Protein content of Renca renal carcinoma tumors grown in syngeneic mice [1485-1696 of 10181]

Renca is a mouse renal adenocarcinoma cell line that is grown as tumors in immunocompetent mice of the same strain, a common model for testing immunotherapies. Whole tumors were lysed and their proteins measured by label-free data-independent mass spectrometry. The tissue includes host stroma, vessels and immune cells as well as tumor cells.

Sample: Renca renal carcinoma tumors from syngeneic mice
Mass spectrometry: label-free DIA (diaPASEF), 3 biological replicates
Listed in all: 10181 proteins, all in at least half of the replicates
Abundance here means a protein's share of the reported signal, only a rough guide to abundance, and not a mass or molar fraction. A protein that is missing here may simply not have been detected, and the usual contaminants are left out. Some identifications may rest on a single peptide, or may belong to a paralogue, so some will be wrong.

Protein LSM12 (Lsm12): 0.011%; Thy-1 membrane glycoprotein (Thy1): 0.011%; Cytochrome c oxidase subunit 1 (Mtco1): 0.011%; Hydroxymethylglutaryl-CoA lyase, mitochondrial (Hmgcl): 0.011%; Carnitine O-palmitoyltransferase 1, liver isoform (Cpt1a): 0.011%; SRA stem-loop-interacting RNA-binding protein, mitochondrial (Slirp): 0.011%; ATP-binding cassette sub-family F member 2 (Abcf2): 0.011%; Microtubule-associated protein 1S (Map1s): 0.011%; Vacuolar protein-sorting-associated protein 25 (Vps25): 0.011%; Methylthioribulose-1-phosphate dehydratase (Apip): 0.011%; EH domain-containing protein 1 (Ehd1): 0.011%; Dolichyl-phosphate beta-glucosyltransferase (Alg5): 0.011%; Pterin-4-alpha-carbinolamine dehydratase (Pcbd1): 0.011%; Erlin-1 (Erlin1): 0.011%; Arylsulfatase B (Arsb): 0.011%.
Clathrin interactor 1 (Clint1): 0.011%; Serine hydrolase-like protein (Serhl): 0.011%; ATPase family AAA domain-containing protein 3A (Atad3a): 0.011%; Peptidyl-prolyl cis-trans isomerase FKBP9 (Fkbp9): 0.011%; Cytosolic Fe-S cluster assembly factor NUBP1 (Nubp1): 0.011%; Zyxin (Zyx): 0.011%; FACT complex subunit SSRP1 (Ssrp1): 0.011%; General transcription factor II-I (Gtf2i): 0.011%; Echinoderm microtubule-associated protein-like 2 (Eml2): 0.011%; Serine palmitoyltransferase 2 (Sptlc2): 0.011%; UBX domain-containing protein 1 (Ubxn1): 0.011%; Protein MIX23 (Mix23): 0.011%; Transcription elongation factor A protein 1 (Tcea1): 0.011%; Eukaryotic translation initiation factor 3 subunit J-B (Eif3j2): 0.011%; ER membrane protein complex subunit 3 (Emc3): 0.011%.
Tryptophan--tRNA ligase, mitochondrial (Wars2): 0.011%; Cyclin-dependent kinase 1 (Cdk1): 0.011%; GPI-anchor transamidase component PIGS (Pigs): 0.011%; Casein kinase II subunit alpha (Csnk2a1): 0.011%; Adenosine 3'-phospho 5'-phosphosulfate transporter 1 (Slc35b2): 0.011%; Stromal interaction molecule 1 (Stim1): 0.011%; Alpha-2-macroglobulin receptor-associated protein (Lrpap1): 0.011%; Dolichol-phosphate mannosyltransferase subunit 3 (Dpm3): 0.011%; Peptidyl-prolyl cis-trans isomerase FKBP3 (Fkbp3): 0.011%; Transducin beta-like protein 2 (Tbl2): 0.011%; Pyruvate carboxylase, mitochondrial (Pc): 0.011%; Acid sphingomyelinase-like phosphodiesterase 3b (Smpdl3b): 0.011%; Cytosolic purine 5'-nucleotidase (Nt5c2): 0.011%; Methylthioribose-1-phosphate isomerase (Mri1): 0.011%; Collagen alpha-2(VI) chain (Col6a2): 0.011%.
Importin subunit alpha-5 (Kpna1): 0.011%; Tyrosine-protein kinase CSK (Csk): 0.011%; Glycerol-3-phosphate dehydrogenase 1-like protein (Gpd1l): 0.011%; Inactive hydroxysteroid dehydrogenase-like protein 1 (Hsdl1): 0.011%; Cell division cycle 5-like protein (Cdc5l): 0.011%; CD81 antigen (Cd81): 0.011%; Gamma-soluble NSF attachment protein (Napg): 0.011%; AP2-associated protein kinase 1 (Aak1): 0.011%; Calponin-2 (Cnn2): 0.011%; 26S proteasome non-ATPase regulatory subunit 9 (Psmd9): 0.011%; Nardilysin (Nrdc): 0.011%; Dipeptidyl peptidase 3 (Dpp3): 0.011%; Guanine nucleotide exchange factor VAV3 (Vav3): 0.011%; Ectonucleoside triphosphate diphosphohydrolase 5 (Entpd5): 0.011%; Src substrate cortactin (Cttn): 0.011%.
Protein jagunal homolog 1 (Jagn1): 0.011%; N-alpha-acetyltransferase 16, NatA auxiliary subunit (Naa16): 0.011%; ATP-dependent RNA helicase DDX24 (Ddx24): 0.011%; Nucleoprotein TPR (Tpr): 0.011%; Protein disulfide-isomerase A5 (Pdia5): 0.011%; Microtubule-associated protein 4 (Map4): 0.011%; Aflatoxin B1 aldehyde reductase member 2 (Akr7a2): 0.011%; Serine/arginine-rich splicing factor 5 (Srsf5): 0.011%; Septin-1 (Septin1): 0.011%; Delta(3,5)-Delta(2,4)-dienoyl-CoA isomerase, mitochondrial (Ech1): 0.011%; E3 SUMO-protein ligase RanBP2 (Ranbp2): 0.011%; Signal recognition particle 9 kDa protein (Srp9): 0.011%; Copine-2 (Cpne2): 0.011%; Caveolin-1 (Cav1): 0.011%; Vitronectin (Vtn): 0.011%.
Beta-2-glycoprotein 1 (Apoh): 0.011%; Mitochondrial proton/calcium exchanger protein (Letm1): 0.011%; Serine palmitoyltransferase 1 (Sptlc1): 0.011%; Small glutamine-rich tetratricopeptide repeat-containing protein alpha (Sgta): 0.01%; NADH-cytochrome b5 reductase 1 (Cyb5r1): 0.01%; Protein transport protein Sec23A (Sec23a): 0.01%; Protein VAC14 homolog (Vac14): 0.01%; GrpE protein homolog 1, mitochondrial (Grpel1): 0.01%; Ataxin-2-like protein (Atxn2l): 0.01%; Collagen alpha-1(I) chain (Col1a1): 0.01%; H-2 class II histocompatibility antigen, A-D alpha chain (H2-Aa): 0.01%; N-alpha-acetyltransferase 50 (Naa50): 0.01%; FACT complex subunit SPT16 (Supt16h): 0.01%; DnaJ homolog subfamily C member 11 (Dnajc11): 0.01%; Diacylglycerol O-acyltransferase 1 (Dgat1): 0.01%.
Dipeptidyl peptidase 1 (Ctsc): 0.01%; Ig gamma-1 chain C region secreted form (Ighg1): 0.01%; PAT complex subunit CCDC47 (Ccdc47): 0.01%; Unconventional myosin-VI (Myo6): 0.01%; Peroxisomal membrane protein PMP34 (Slc25a17): 0.01%; U6 snRNA-associated Sm-like protein LSm8 (Lsm8): 0.01%; Putative lipid scramblase CLPTM1 (Clptm1): 0.01%; 3-keto-steroid reductase/17-beta-hydroxysteroid dehydrogenase 7 (Hsd17b7): 0.01%; Putative adenosylhomocysteinase 3 (Ahcyl2): 0.01%; Protein LKAAEAR1 (Lkaaear1): 0.01%; Serine/threonine-protein phosphatase PP1-beta catalytic subunit (Ppp1cb): 0.01%; X-ray repair cross-complementing protein 5 (Xrcc5): 0.01%; Large ribosomal subunit protein eL39 (Rpl39): 0.01%; Host cell factor 1 (Hcfc1): 0.01%; DNA (cytosine-5)-methyltransferase 1 (Dnmt1): 0.01%.
NADH dehydrogenase [ubiquinone] 1 beta subcomplex subunit 1 (Ndufb1): 0.01%; Cytochrome c oxidase subunit 6C (Cox6c): 0.01%; Mitochondrial pyruvate carrier 1 (Mpc1): 0.01%; NADH dehydrogenase [ubiquinone] 1 alpha subcomplex subunit 3 (Ndufa3): 0.01%; Reactive oxygen species modulator 1 (Romo1): 0.01%; Glutathione synthetase (Gss): 0.01%; Thioredoxin-related transmembrane protein 2 (Tmx2): 0.01%; Protein S100-A13 (S100a13): 0.01%; Retinol dehydrogenase 11 (Rdh11): 0.01%; Glycogen phosphorylase, muscle form (Pygm): 0.01%; Transmembrane protein 106B (Tmem106b): 0.01%; Bifunctional coenzyme A synthase (Coasy): 0.01%; Lipoamide acyltransferase component of branched-chain alpha-keto acid dehydrogenase complex, mitochondrial (Dbt): 0.01%; RNA cytosine C(5)-methyltransferase NSUN2 (Nsun2): 0.01%; Oxysterol-binding protein-related protein 8 (Osbpl8): 0.01%.
Lysosome-associated membrane glycoprotein 2 (Lamp2): 0.01%; Fatty acyl-CoA reductase 1 (Far1): 0.01%; AP-3 complex subunit sigma-1 (Ap3s1): 0.01%; Multifunctional protein CAD (Cad): 0.01%; Short/branched chain specific acyl-CoA dehydrogenase, mitochondrial (Acadsb): 0.01%; Nuclear pore membrane glycoprotein 210 (Nup210): 0.01%; Prefoldin subunit 3 (Vbp1): 0.01%; NADH dehydrogenase [ubiquinone] iron-sulfur protein 5 (Ndufs5): 0.01%; Ribosyldihydronicotinamide dehydrogenase [quinone] (Nqo2): 0.01%; Signal recognition particle subunit SRP68 (Srp68): 0.01%; Splicing factor 3A subunit 1 (Sf3a1): 0.01%; Omega-amidase NIT2 (Nit2): 0.01%; CTP synthase 2 (Ctps2): 0.01%; Thiosulfate sulfurtransferase (Tst): 0.01%; ATP-dependent Clp protease proteolytic subunit, mitochondrial (Clpp): 0.01%.
Transmembrane protein 126A (Tmem126a): 0.01%; PHD finger-like domain-containing protein 5A (Phf5a): 0.01%; Pyrroline-5-carboxylate reductase 3 (Pycr3): 0.01%; Alpha-actinin-3 (Actn3): 0.01%; Anoctamin-10 (Ano10): 0.01%; Scaffold attachment factor B1 (Safb): 0.01%; Prefoldin subunit 1 (Pfdn1): 0.01%; Scaffold attachment factor B2 (Safb2): 0.01%; NADH dehydrogenase [ubiquinone] 1 alpha subcomplex assembly factor 2 (Ndufaf2): 0.01%; OCIA domain-containing protein 1 (Ociad1): 0.0099%; Integrin alpha-5 (Itga5): 0.0099%; Enoyl-CoA delta isomerase 1, mitochondrial (Eci1): 0.0099%; Alpha-N-acetylgalactosaminidase (Naga): 0.0099%; Histone H2A.Z (H2az1/H2az2): 0.0099%; Histone-lysine N-methyltransferase 2D (Kmt2d): 0.0099%.
NADP-dependent malic enzyme (Me1): 0.0099%; BAG family molecular chaperone regulator 3 (Bag3): 0.0099%; Cyclin-dependent kinase 4 inhibitor C (Cdkn2c): 0.0099%; ER membrane protein complex subunit 2 (Emc2): 0.0099%; Prefoldin subunit 5 (Pfdn5): 0.0099%; Calponin-3 (Cnn3): 0.0099%; Insulin-like growth factor 2 mRNA-binding protein 2 (Igf2bp2): 0.0099%; Syntaxin-binding protein 2 (Stxbp2): 0.0099%; Calcyclin-binding protein (Cacybp): 0.0099%; Ubiquitin carboxyl-terminal hydrolase 7 (Usp7): 0.0098%; Inosine triphosphate pyrophosphatase (Itpa): 0.0098%; ADP-dependent glucokinase (Adpgk): 0.0098%; Phosphatidylinositol 5-phosphate 4-kinase type-2 gamma (Pip4k2c): 0.0098%; Splicing factor U2AF 35 kDa subunit (U2af1): 0.0098%; Signal recognition particle receptor subunit beta (Srprb): 0.0098%.
Poly [ADP-ribose] polymerase 1 (Parp1): 0.0098%; Septin-2 (Septin2): 0.0098%; Large ribosomal subunit protein bL21m (Mrpl21): 0.0098%; Phosphatidylinositol-binding clathrin assembly protein (Picalm): 0.0098%; ATP-dependent RNA helicase DDX42 (Ddx42): 0.0097%; Charged multivesicular body protein 5 (Chmp5): 0.0097%; Dehydrogenase/reductase SDR family member 7B (Dhrs7b): 0.0097%; Perilipin-2 (Plin2): 0.0097%; Immunity-related GTPase family M protein 1 (Irgm1): 0.0097%; Serine/arginine-rich splicing factor 9 (Srsf9): 0.0097%; Sorting nexin-12 (Snx12): 0.0097%; Serine/threonine-protein phosphatase 2A catalytic subunit alpha isoform (Ppp2ca): 0.0097%; Nuclear protein localization protein 4 homolog (Nploc4): 0.0097%; DNA mismatch repair protein Msh6 (Msh6): 0.0097%; Cleavage stimulation factor subunit 2 (Cstf2): 0.0097%.
U5 small nuclear ribonucleoprotein 40 kDa protein (Snrnp40): 0.0097%; Heme oxygenase 1 (Hmox1): 0.0096%; Pre-mRNA-processing factor 6 (Prpf6): 0.0096%; COP9 signalosome complex subunit 5 (Cops5): 0.0096%; Transcriptional regulator protein Pur-beta (Purb): 0.0096%; Small ribosomal subunit protein mS23 (Mrps23): 0.0096%; Coatomer subunit epsilon (Cope): 0.0096%; Ras-related GTP-binding protein D (Rragd): 0.0096%; Alpha-methylacyl-CoA racemase (Amacr): 0.0096%; Protein DDI1 homolog 2 (Ddi2): 0.0096%; Ceramide synthase 2 (Cers2): 0.0096%; Protein DEK (Dek): 0.0096%; Exportin-1 (Xpo1): 0.0095%; Protein NipSnap homolog 3B (Nipsnap3b): 0.0095%; Small ribosomal subunit protein mS27 (Mrps27): 0.0095%.
Transmembrane protein 214 (Tmem214): 0.0095%; Fumarylacetoacetase (Fah): 0.0095%; Small ribosomal subunit protein uS15m (Mrps15): 0.0095%; Phenylalanine--tRNA ligase alpha subunit (Farsa): 0.0095%; Peptidyl-prolyl cis-trans isomerase FKBP11 (Fkbp11): 0.0095%; Methylcrotonoyl-CoA carboxylase subunit alpha, mitochondrial (Mccc1): 0.0095%; Lysophospholipase-like protein 1 (Lyplal1): 0.0095%; Sorting nexin-27 (Snx27): 0.0095%; Amine oxidase [copper-containing] 3 (Aoc3): 0.0095%; Acyl-CoA dehydrogenase family member 10 (Acad10): 0.0095%; YTH domain-containing family protein 3 (Ythdf3): 0.0094%; Dehydrogenase/reductase SDR family member 7 (Dhrs7): 0.0094%; Protein regulator of cytokinesis 1 (Prc1): 0.0094%; Complement C4-B (C4b): 0.0094%; Killer cell lectin-like receptor subfamily G member 2 (Klrg2): 0.0094%.
Large ribosomal subunit protein eL38 (Rpl38): 0.0094%; Secretory carrier-associated membrane protein 3 (Scamp3): 0.0094%.